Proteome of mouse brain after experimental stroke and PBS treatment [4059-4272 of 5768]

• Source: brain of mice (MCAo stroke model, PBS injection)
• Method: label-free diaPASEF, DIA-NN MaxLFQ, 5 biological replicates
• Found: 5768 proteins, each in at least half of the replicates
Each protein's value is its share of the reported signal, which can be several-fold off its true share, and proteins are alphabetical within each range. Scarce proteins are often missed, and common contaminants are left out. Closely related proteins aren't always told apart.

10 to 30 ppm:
{"gene": "Abi3", "name": "ABI gene family member 3"}
{"gene": "Adprs", "name": "ADP-ribosylhydrolase ARH3"}
{"gene": "Akap12", "name": "A-kinase anchor protein 12"}
{"gene": "Akap7", "name": "A-kinase anchor protein 7 isoform gamma"}
{"gene": "Aldh3b1", "name": "Aldehyde dehydrogenase family 3 member B1"}
{"gene": "Als2", "name": "Alsin"}
{"gene": "Amigo1", "name": "Amphoterin-induced protein 1"}
{"gene": "Angel2", "name": "Protein angel homolog 2"}
{"gene": "Ankrd34a", "name": "Ankyrin repeat domain 34A"}
{"gene": "Ankrd46", "name": "Ankyrin repeat domain-containing protein 46"}
{"gene": "Ankrd63", "name": "Ankyrin repeat domain-containing protein 63"}
{"gene": "Ano8", "name": "Anoctamin-8"}
{"gene": "Aqr", "name": "RNA helicase aquarius"}
{"gene": "Atrx", "name": "Transcriptional regulator ATRX"}
{"gene": "Baalc", "name": "Brain and acute leukemia cytoplasmic protein"}
{"gene": "Bcat2", "name": "Branched-chain-amino-acid aminotransferase, mitochondrial"}
{"gene": "Bltp1", "name": "Bridge-like lipid transfer protein family member 1"}
{"gene": "Bscl2", "name": "Seipin"}
{"gene": "Ca5b", "name": "Carbonic anhydrase 5B, mitochondrial"}
{"gene": "Cd9", "name": "CD9 antigen"}
{"gene": "Cdh10", "name": "Cadherin-10"}
{"gene": "Cdk11b", "name": "Cyclin-dependent kinase 11B"}
{"gene": "Cdk18", "name": "Cyclin-dependent kinase 18"}
{"gene": "Cdk5r2", "name": "Cyclin-dependent kinase 5 activator 2"}
{"gene": "Cetn2", "name": "Centrin-2"}
{"gene": "Chat", "name": "Choline O-acetyltransferase"}
{"gene": "Ciapin1", "name": "Anamorsin"}
{"gene": "Clns1a", "name": "Methylosome subunit pICln"}
{"gene": "Cnpy4", "name": "Protein canopy homolog 4"}
{"gene": "Cobl", "name": "Protein cordon-bleu"}
{"gene": "Cog1", "name": "Conserved oligomeric Golgi complex subunit 1"}
{"gene": "Cog2", "name": "Conserved oligomeric Golgi complex subunit 2"}
{"gene": "Coq7", "name": "NADPH-dependent 3-demethoxyubiquinone 3-hydroxylase, mitochondrial"}
{"gene": "Coq8a", "name": "Atypical kinase COQ8A, mitochondrial"}
{"gene": "Cox4i2", "name": "Cytochrome c oxidase subunit 4 isoform 2, mitochondrial"}
{"gene": "Cpsf6", "name": "Cleavage and polyadenylation specificity factor subunit 6"}
{"gene": "Crnkl1", "name": "Crooked neck-like protein 1"}
{"gene": "Csnk1e", "name": "Casein kinase I isoform epsilon"}
{"gene": "Dact3", "name": "Dapper homolog 3"}
{"gene": "Dcn", "name": "Decorin"}
{"gene": "Dhx36", "name": "ATP-dependent DNA/RNA helicase DHX36"}
{"gene": "Dnajc3", "name": "DnaJ homolog subfamily C member 3"}
{"gene": "Dpm1", "name": "Dolichol-phosphate mannosyltransferase subunit 1"}
{"gene": "Ece1", "name": "Endothelin-converting enzyme 1"}
{"gene": "Efnb2", "name": "Ephrin-B2"}
{"gene": "Elmo1", "name": "Engulfment and cell motility protein 1"}
{"gene": "Elmod1", "name": "ELMO domain-containing protein 1"}
{"gene": "Enc1", "name": "Ectoderm-neural cortex protein 1"}
{"gene": "Entpd3", "name": "Ectonucleoside triphosphate diphosphohydrolase 3"}
{"gene": "Erh", "name": "Enhancer of rudimentary homolog"}
{"gene": "F3", "name": "Tissue factor"}
{"gene": "Fam110b", "name": "Protein FAM110B"}
{"gene": "Fat1", "name": "FAT atypical cadherin 1"}
{"gene": "Fgb", "name": "Fibrinogen beta chain"}
{"gene": "Fhip2a", "name": "FHF complex subunit HOOK interacting protein 2A"}
{"gene": "Frs2", "name": "Fibroblast growth factor receptor substrate 2"}
{"gene": "Fto", "name": "Alpha-ketoglutarate-dependent dioxygenase FTO"}
{"gene": "Gadd45gip1", "name": "Large ribosomal subunit protein mL64"}
{"gene": "Galt", "name": "Galactose-1-phosphate uridylyltransferase"}
{"gene": "Gca", "name": "Grancalcin"}
{"gene": "Gcat", "name": "2-amino-3-ketobutyrate coenzyme A ligase, mitochondrial"}
{"gene": "Gdap2", "name": "Ganglioside-induced differentiation-associated protein 2"}
{"gene": "Golga3", "name": "Golgin subfamily A member 3"}
{"gene": "Gpt2", "name": "Alanine aminotransferase 2"}
{"gene": "Grip2", "name": "Glutamate receptor interacting protein 2"}
{"gene": "Hdac1", "name": "Histone deacetylase 1"}
{"gene": "Hip1", "name": "Huntingtin-interacting protein 1"}
{"gene": "Hs1bp3", "name": "HCLS1-binding protein 3"}
{"gene": "Hypk", "name": "Huntingtin-interacting protein K"}
{"gene": "Iba57", "name": "Iron-sulfur cluster assembly factor IBA57, mitochondrial"}
{"gene": "Igfbp7", "name": "Insulin-like growth factor-binding protein 7"}
{"gene": "Igtp", "name": "Immunity-related GTPase family M protein 3"}
{"gene": "Inpp5j", "name": "Phosphatidylinositol 4,5-bisphosphate 5-phosphatase A"}
{"gene": "Ints4", "name": "Integrator complex subunit 4"}
{"gene": "Isca1", "name": "Iron-sulfur cluster assembly 1 homolog, mitochondrial"}
{"gene": "Katnb1", "name": "Katanin p80 WD40 repeat-containing subunit B1"}
{"gene": "Kiaa0319l", "name": "Dyslexia-associated protein KIAA0319-like protein"}
{"gene": "Kyat1", "name": "Kynurenine--oxoglutarate transaminase 1"}
{"gene": "Larp7", "name": "La-related protein 7"}
{"gene": "Lemd3", "name": "Inner nuclear membrane protein Man1"}
{"gene": "Limch1", "name": "LIM and calponin homology domains-containing protein 1"}
{"gene": "Lman2l", "name": "VIP36-like protein"}
{"gene": "Lrfn4", "name": "Leucine-rich repeat and fibronectin type-III domain-containing protein 4"}
{"gene": "Lrrc24", "name": "Leucine-rich repeat-containing protein 24"}
{"gene": "Lrrc4b", "name": "Leucine-rich repeat-containing protein 4B"}
{"gene": "Lrsam1", "name": "E3 ubiquitin-protein ligase LRSAM1"}
{"gene": "Lss", "name": "Lanosterol synthase"}
{"gene": "Magee1", "name": "Melanoma-associated antigen E1"}
{"gene": "Magi3", "name": "Membrane-associated guanylate kinase, WW and PDZ domain-containing protein 3"}
{"gene": "Man1b1", "name": "Endoplasmic reticulum mannosyl-oligosaccharide 1,2-alpha-mannosidase"}
{"gene": "Map4k2", "name": "Mitogen-activated protein kinase kinase kinase kinase 2"}
{"gene": "Mast4", "name": "Microtubule-associated serine/threonine-protein kinase 4"}
{"gene": "Mettl26", "name": "Methyltransferase-like 26"}
{"gene": "Mib1", "name": "E3 ubiquitin-protein ligase MIB1"}
{"gene": "Mix23", "name": "Protein MIX23"}
{"gene": "Mrpl16", "name": "Large ribosomal subunit protein uL16m"}
{"gene": "Mrs2", "name": "Magnesium transporter MRS2 homolog, mitochondrial"}
{"gene": "Msto1", "name": "Protein misato homolog 1"}
{"gene": "Mtnd4", "name": "NADH-ubiquinone oxidoreductase chain 4"}
{"gene": "Mvp", "name": "Major vault protein"}
{"gene": "Nav1", "name": "Neuron navigator 1"}
{"gene": "Nav3", "name": "Neuron navigator 3"}
{"gene": "Nck1", "name": "SH2/SH3 adapter protein Nck1"}
{"gene": "Ndufaf3", "name": "NADH dehydrogenase [ubiquinone] 1 alpha subcomplex assembly factor 3"}
{"gene": "Necap2", "name": "Adaptin ear-binding coat-associated protein 2"}
{"gene": "Nfu1", "name": "NFU1 iron-sulfur cluster scaffold homolog, mitochondrial"}
{"gene": "Ntng2", "name": "Netrin-G2"}
{"gene": "Nup107", "name": "Nuclear pore complex protein Nup107"}
{"gene": "Nup88", "name": "Nuclear pore complex protein Nup88"}
{"gene": "Nup98", "name": "Nuclear pore complex protein Nup98-Nup96"}
{"gene": "Nxf1", "name": "Nuclear RNA export factor 1"}
{"gene": "Odr4", "name": "Protein odr-4 homolog"}
{"gene": "Oxsm", "name": "3-oxoacyl-[acyl-carrier-protein] synthase, mitochondrial"}
{"gene": "P33monox", "name": "Putative monooxygenase p33MONOX"}
{"gene": "Parp1", "name": "Poly [ADP-ribose] polymerase 1"}
{"gene": "Parva", "name": "Alpha-parvin"}
{"gene": "Pcdhga4", "name": "Protocadherin gamma-A4"}
{"gene": "Pcdhgc5", "name": "Pcdhgc5 protein"}
{"gene": "Pcif1", "name": "mRNA (2'-O-methyladenosine-N(6)-)-methyltransferase"}
{"gene": "Pde12", "name": "2',5'-phosphodiesterase 12"}
{"gene": "Pde4d", "name": "3',5'-cyclic-AMP phosphodiesterase 4D"}
{"gene": "Pds5b", "name": "Sister chromatid cohesion protein PDS5 homolog B"}
{"gene": "Phactr2", "name": "Phosphatase and actin regulator"}
{"gene": "Phka2", "name": "Phosphorylase b kinase regulatory subunit alpha, liver isoform"}
{"gene": "Phyh", "name": "Phytanoyl-CoA dioxygenase, peroxisomal"}
{"gene": "Pik3r2", "name": "Phosphatidylinositol 3-kinase regulatory subunit beta"}
{"gene": "Pikfyve", "name": "1-phosphatidylinositol 3-phosphate 5-kinase"}
{"gene": "Plppr3", "name": "Phospholipid phosphatase-related protein type 3"}
{"gene": "Pnpla6", "name": "Patatin-like phospholipase domain-containing protein 6"}
{"gene": "Ppm1l", "name": "Protein phosphatase 1L"}
{"gene": "Ppp1r37", "name": "Protein phosphatase 1 regulatory subunit 37"}
{"gene": "Ppp2r1b", "name": "Serine/threonine-protein phosphatase 2A 65 kDa regulatory subunit A beta isoform"}
{"gene": "Ppp3cc", "name": "Serine/threonine-protein phosphatase 2B catalytic subunit gamma isoform"}
{"gene": "Ppp4r4", "name": "Serine/threonine-protein phosphatase 4 regulatory subunit 4"}
{"gene": "Pptc7", "name": "Protein phosphatase PTC7 homolog"}
{"gene": "Prcp", "name": "Lysosomal Pro-X carboxypeptidase"}
{"gene": "Prdm8", "name": "PR domain zinc finger protein 8"}
{"gene": "Prkci", "name": "Protein kinase C iota type"}
{"gene": "Ptpn4", "name": "Tyrosine-protein phosphatase non-receptor type 4"}
{"gene": "Ptprf", "name": "Receptor-type tyrosine-protein phosphatase F"}
{"gene": "Ptpru", "name": "Receptor-type tyrosine-protein phosphatase U"}
{"gene": "Ptrhd1", "name": "Putative peptidyl-tRNA hydrolase PTRHD1"}
{"gene": "Q8K207", "name": "Uncharacterized protein C1orf21 homolog"}
{"gene": "Q9CRC3", "name": "UPF0235 protein C15orf40 homolog"}
{"gene": "Qrich1", "name": "Transcriptional regulator QRICH1"}
{"gene": "Rac3/Rac1", "name": "Ras-related C3 botulinum toxin substrate 3"}
{"gene": "Ranbp6", "name": "Ran-binding protein 6"}
{"gene": "Rasgrp1", "name": "RAS guanyl-releasing protein 1"}
{"gene": "Rbm26", "name": "RNA-binding protein 26"}
{"gene": "Reps2", "name": "RalBP1-associated Eps domain-containing protein 2"}
{"gene": "Retreg3", "name": "Reticulophagy regulator 3"}
{"gene": "Rgs17", "name": "Regulator of G-protein signaling 17"}
{"gene": "Rmdn1", "name": "Regulator of microtubule dynamics protein 1"}
{"gene": "Rnasel", "name": "2-5A-dependent ribonuclease"}
{"gene": "Rnf123", "name": "E3 ubiquitin-protein ligase RNF123"}
{"gene": "Rnf126", "name": "E3 ubiquitin-protein ligase RNF126"}
{"gene": "Rnf141", "name": "RING finger protein 141"}
{"gene": "Rnf40", "name": "E3 ubiquitin-protein ligase BRE1B"}
{"gene": "Rps6ka3", "name": "Ribosomal protein S6 kinase alpha-3"}
{"gene": "Rps6ka4", "name": "Ribosomal protein S6 kinase alpha-4"}
{"gene": "Rrp1", "name": "Ribosomal RNA processing protein 1 homolog A"}
{"gene": "Rrp12", "name": "RRP12-like protein"}
{"gene": "RtcA", "name": "RNA 3'-terminal phosphate cyclase"}
{"gene": "Rundc3b", "name": "RUN domain-containing protein 3B"}
{"gene": "Rusf1", "name": "RUS family member 1"}
{"gene": "Safb2", "name": "Scaffold attachment factor B2"}
{"gene": "Sash1", "name": "SAM and SH3 domain-containing protein 1"}
{"gene": "Sema4d", "name": "Semaphorin-4D"}
{"gene": "Setd3", "name": "Actin-histidine N-methyltransferase"}
{"gene": "Sf3b5", "name": "Splicing factor 3B subunit 5"}
{"gene": "Sgsm1", "name": "Small G protein signaling modulator 1"}
{"gene": "Slc20a1", "name": "Sodium-dependent phosphate transporter 1"}
{"gene": "Slc25a44", "name": "Solute carrier family 25 member 44"}
{"gene": "Smarcd1", "name": "SWI/SNF-related matrix-associated actin-dependent regulator of chromatin subfamily D member 1"}
{"gene": "Snx18", "name": "Sorting nexin-18"}
{"gene": "Snx25", "name": "Sorting nexin-25"}
{"gene": "Spats2l", "name": "SPATS2-like protein"}
{"gene": "Spock2", "name": "Testican-2"}
{"gene": "Stxbp3", "name": "Syntaxin-binding protein 3"}
{"gene": "Suclg2", "name": "Succinate--CoA ligase [GDP-forming] subunit beta, mitochondrial"}
{"gene": "Tab1", "name": "TGF-beta-activated kinase 1 and MAP3K7-binding protein 1"}
{"gene": "Taf6l", "name": "TAF6-like RNA polymerase II p300/CBP-associated factor-associated factor 65 kDa subunit 6L"}
{"gene": "Tbc1d7", "name": "TBC1 domain family member 7"}
{"gene": "Tcf25", "name": "Ribosome quality control complex subunit TCF25"}
{"gene": "Tcof1", "name": "Treacle protein"}
{"gene": "Th", "name": "Tyrosine 3-monooxygenase"}
{"gene": "Thoc2", "name": "THO complex subunit 2"}
{"gene": "Timm13", "name": "Mitochondrial import inner membrane translocase subunit Tim13"}
{"gene": "Tle5", "name": "TLE family member 5"}
{"gene": "Tmed5", "name": "Transmembrane emp24 domain-containing protein 5"}
{"gene": "Tmem33", "name": "Transmembrane protein 33"}
{"gene": "Tmppe", "name": "Transmembrane protein with metallophosphoesterase domain"}
{"gene": "Tomm5", "name": "Mitochondrial import receptor subunit TOM5 homolog"}
{"gene": "Tomm7", "name": "Mitochondrial import receptor subunit TOM7 homolog"}
{"gene": "Trappc13", "name": "Trafficking protein particle complex subunit 13"}
{"gene": "Trappc2", "name": "Trafficking protein particle complex subunit 2"}
{"gene": "Trmt112", "name": "Multifunctional methyltransferase subunit TRM112-like protein"}
{"gene": "Tubgcp3", "name": "Gamma-tubulin complex component 3"}
{"gene": "Tyro3", "name": "Tyrosine-protein kinase receptor TYRO3"}
{"gene": "Ubl3", "name": "Ubiquitin-like protein 3"}
{"gene": "Ufl1", "name": "E3 UFM1-protein ligase 1"}
{"gene": "Usp19", "name": "Ubiquitin carboxyl-terminal hydrolase 19"}
{"gene": "Vamp7", "name": "Vesicle-associated membrane protein 7"}
{"gene": "Vcpkmt", "name": "Protein N-lysine methyltransferase METTL21D"}
{"gene": "Vps35l", "name": "VPS35 endosomal protein-sorting factor-like"}
{"gene": "Vrk1", "name": "Serine/threonine-protein kinase VRK1"}
{"gene": "Wwc2", "name": "Protein WWC2"}
{"gene": "Ybx1/Ybx3", "name": "Y-box-binding protein 1"}
{"gene": "Yjefn3", "name": "YjeF N-terminal domain-containing protein 3"}
{"gene": "Zc3h4", "name": "Zinc finger CCCH domain-containing protein 4"}
{"gene": "Zc3hc1", "name": "Zinc finger C3HC-type protein 1"}
{"gene": "Znf512", "name": "Zinc finger protein 512"}
{"gene": "Zng1", "name": "Zinc-regulated GTPase metalloprotein activator 1"}
{"gene": "Zwint", "name": "Outer kinetochore KNL1 complex subunit ZWINT"}